== xcpP (Type II secretion system protein N) in Pseudomonas aeruginosa ==

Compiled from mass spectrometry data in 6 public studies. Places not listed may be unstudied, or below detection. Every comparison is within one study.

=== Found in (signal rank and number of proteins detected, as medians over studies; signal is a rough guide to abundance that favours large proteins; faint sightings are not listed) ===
- cultured cells  #2200 of 4000 (4 studies, 1200 to 2700)

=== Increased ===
- oxaborole-resistant mutant 5 vs wild type [Pseudomonas aeruginosa cultured in LB medium to early stationary phase]: 2.1-fold (n=4)
- oxaborole-resistant mutant 7 vs wild type [Pseudomonas aeruginosa cultured in LB medium to early stationary phase]: 1.9-fold (n=4)
- oxaborole-resistant mutant 11 vs wild type [Pseudomonas aeruginosa cultured in LB medium to early stationary phase]: 1.9-fold (n=4)

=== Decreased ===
- 10 µM D3 vs DMSO [Pseudomonas aeruginosa PAO1 cells]: 1.6-fold (n=4)